Title: Sus scrofa ASRGL1 – Isoaspartyl peptidase/L-asparaginase

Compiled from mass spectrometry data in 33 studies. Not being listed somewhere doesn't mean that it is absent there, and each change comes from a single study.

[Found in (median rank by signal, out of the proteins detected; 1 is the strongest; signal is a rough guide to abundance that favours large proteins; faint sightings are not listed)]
sperm | #26 of 1700 (1 study)
sperm | #290 of 1500 (2 studies, 36 to 550)
cerebral cortex | #520 of 4600 (1 study)
caudate nucleus | #620 of 5100 (1 study)
kidney | #560 of 3300 (1 study)
granulosa cells | #690 of 4300 (1 study)
airway leukocytes | #630 of 2400 (1 study)
skeletal muscle | #380 of 780 (1 study)
pancreatic ductal organoids | #1300 of 8300 (1 study)
jejunum | #900 of 3500 (1 study)
liver | #1200 of 5600 (1 study)
left ventricle | #1100 of 5000 (1 study)
lung | #1100 of 4600 (1 study)
jejunum | #590 of 1300 (1 study)
right ventricle | #1200 of 5000 (1 study)
left atrium | #1300 of 5200 (1 study)
right atrium | #1400 of 5200 (1 study)
fermented sausage (Sus scrofa with Lactococcus lactis) | #870 of 1900 (1 study)
pituitary gland | #1600 of 6400 (1 study)
heart left ventricle | #1000 of 2400 (2 studies, 900 to 1100)
lung lower lobe | #1300 of 3200 (1 study)
lung upper lobe | #1200 of 2900 (1 study)
ileum | #1300 of 3300 (1 study)
lung | #1500 of 4200 (2 studies, 1100 to 2000)
peripheral blood mononuclear cells | #1400 of 2800 (1 study)
longissimus dorsi muscle | #1800 of 5100 (1 study)
distal colon | #1500 of 3200 (1 study)
pancreas | #2100 of 6500 (2 studies, 1500 to 2800)
IPEC-J2 cells (Sus scrofa with Salmonella enterica) | #1300 of 2100 (1 study)
IPEC-J2 cells | #1300 of 2000 (1 study)
skeletal muscle | #1700 of 3000 (1 study)
stomach pylorus | #1800 of 3000 (1 study)
heart | #1600 of 2400 (1 study)
anterior pituitary cells | #2800 of 6400 (1 study)
endometrium | #3000 of 5100 (1 study)

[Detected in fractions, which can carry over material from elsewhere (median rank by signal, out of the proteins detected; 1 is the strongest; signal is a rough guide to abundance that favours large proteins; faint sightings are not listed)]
kidney, cytosol | #210 of 1600 (1 study)
seminal plasma, extracellular vesicles | #380 of 1800 (1 study)

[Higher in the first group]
360 days vs 60 days of age [backfat of Ningxiang barrow pigs]: 1.3-fold (n=3)
abdominal sepsis with early APRV vs sham laparotomy [blood plasma of female Yorkshire pigs depleted of abundant proteins, 36 h into the experiment]: 4.5-fold (n=4)

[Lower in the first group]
PEDV infection vs uninfected control [jejunum of 7-day-old piglets]: 2.3-fold (n=7)

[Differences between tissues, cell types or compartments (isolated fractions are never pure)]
jejunum vs proximal colon [gastrointestinal mucus of adult pig]: 1.4-fold higher (n=3)